Metabolites identified in Selaginella moellendorffii tissues by LC-MS/MS spectral matching

Selaginella moellendorffii is a spikemoss, a lycophyte from one of the oldest surviving lineages of vascular plants, and its genome is often used to study how plant metabolism evolved. Extracts from several tissues were analysed by liquid chromatography with tandem mass spectrometry. Compounds were named by matching their fragment spectra to reference libraries, so the list records what was identified rather than how much of each is present.

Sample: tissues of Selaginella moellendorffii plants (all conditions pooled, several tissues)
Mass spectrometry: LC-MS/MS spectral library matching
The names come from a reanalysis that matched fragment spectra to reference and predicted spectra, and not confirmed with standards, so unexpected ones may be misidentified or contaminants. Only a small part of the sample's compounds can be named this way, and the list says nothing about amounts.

1,4a-Dimethyl-9-oxo-7-propan-2-yl-3,4,10,10a-tetrahydro-2H-phenanthrene-1-carboxylic acid
2-Isopropylmalic acid
4-Guanidinobutanoic acid
4-Oxododecanedioic acid
5'-Deoxy-5'-(methylsulfinyl)adenosine
5'-Methylthioadenosine
Acetylagmatine
Adenine
Agmatine
Arginine
Azelaic acid
C2:0 N-Acyl 5-aminovaleric acid
Caffeoylputrescine
Citramalic acid
Citric acid
Coniferyl aldehyde
Coumaroylagmatine
Dicaffeoylspermidine
Ergothioneine
Eucomic acid
Feruloylagmatine
Feruloylputrescine
Glutamic acid
Glycerophosphocholine
Guanosine
Indole-3-acetyl-aspartic acid
Jasmonic acid
Loliolide
Malic acid
Methyl ferulate
N-Acetylphenylalanine
N-Acetyltryptophan
N6-Succinyladenosine
N6-Threonylcarbamoyladenosine
Pantothenic acid
Phenylacetylaspartic acid
Phenylethanolamine
Phosphocholine
Proline
Pyridoxal
Riboflavin
S-Adenosylhomocysteine
S-Adenosylmethionine
S-Methylmethionine
Sebacic acid
Sinapaldehyde
Sinapic acid
Spermidine
Syringaldehyde
Syringic acid
Tryptophan
Tyrosine
Tyrosyl-proline
Valylproline

Several hydroxycinnamic acid conjugates of polyamines appear, including caffeoylputrescine, feruloylputrescine, coumaroylagmatine, feruloylagmatine and dicaffeoylspermidine, alongside agmatine, acetylagmatine and spermidine. Syringyl-type phenylpropanoids such as sinapaldehyde, sinapic acid, syringaldehyde and syringic acid fit the syringyl lignin that this lineage makes through a pathway that evolved separately from the one in flowering plants. Methionine metabolism is represented by S-adenosylmethionine, S-adenosylhomocysteine and 5'-methylthioadenosine, and the abietane-type diterpenoid oxo-dehydroabietic acid matches the diterpene synthases known in this species, although each compound was identified in only one run.